== Large ribosomal subunit protein uL2 (RPL8) in Sus scrofa [F2Z567] ==

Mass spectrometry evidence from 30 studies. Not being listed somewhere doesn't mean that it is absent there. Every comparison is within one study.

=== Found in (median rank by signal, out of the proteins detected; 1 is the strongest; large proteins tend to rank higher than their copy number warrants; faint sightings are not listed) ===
• cecum	#76 of 3500 (1 study)
• ileum	#150 of 3300 (1 study)
• pancreas	#240 of 6500 (2 studies, 97 to 380)
• stomach fundus	#170 of 2400 (1 study)
• pancreatic ductal organoids	#370 of 8300 (1 study)
• IPEC-J2 cells (Sus scrofa with Salmonella enterica)	#190 of 2100 (1 study)
• peripheral blood mononuclear cells	#240 of 2800 (1 study)
• jejunum (Sus scrofa domesticus with Porcine epidemic diarrhea virus)	#160 of 1300 (1 study)
• pituitary gland	#370 of 6400 (1 study)
• IPEC-J2 cells	#220 of 2000 (1 study)
• left ventricle	#360 of 5000 (1 study)
• jejunum	#190 of 1300 (1 study)
• proximal colon	#310 of 3500 (1 study)
• oocytes	#220 of 1700 (1 study)
• right atrium	#410 of 5200 (1 study)
• lung	#460 of 6100 (1 study)
• left atrium	#440 of 5200 (1 study)
• right ventricle	#460 of 5000 (1 study)
• liver	#440 of 3700 (2 studies, 420 to 450)
• stomach pylorus	#430 of 3000 (1 study)
• jejunum	#510 of 3500 (1 study)
• distal colon	#570 of 3200 (1 study)
• duodenum	#640 of 3500 (1 study)
• kidney	#670 of 3300 (1 study)
• airway leukocytes	#670 of 2400 (1 study)
• breast	#640 of 2200 (1 study)
• skeletal muscle	#410 of 780 (1 study)
• bladder urothelium	#340 of 490 (1 study)
• lung	#1100 of 4600 (1 study)
• heart left ventricle	#1000 of 3500 (1 study)
• caudate nucleus	#1300 of 5100 (1 study)
• heart	#940 of 2400 (1 study)
• granulosa cells	#1300 of 3700 (2 studies, 800 to 1700)
• cerebral cortex	#1600 of 4600 (1 study)
• endometrium	#2200 of 5100 (1 study)
• anterior pituitary cells	#3200 of 6400 (1 study)

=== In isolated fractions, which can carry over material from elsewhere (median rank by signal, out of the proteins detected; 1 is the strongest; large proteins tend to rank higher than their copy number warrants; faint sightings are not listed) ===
• stomach, extracellular matrix	#110 of 560 (1 study)
• stomach, decellularized extracellular matrix	#180 of 660 (1 study)
• liver, microsomes	#310 of 1600 (1 study)
• liver, microsomes	#410 of 1800 (1 study)
• gastric parietal cells, stimulation-associated vesicles	#650 of 2400 (1 study)
• gastric parietal cells, tubulovesicles	#700 of 2400 (1 study)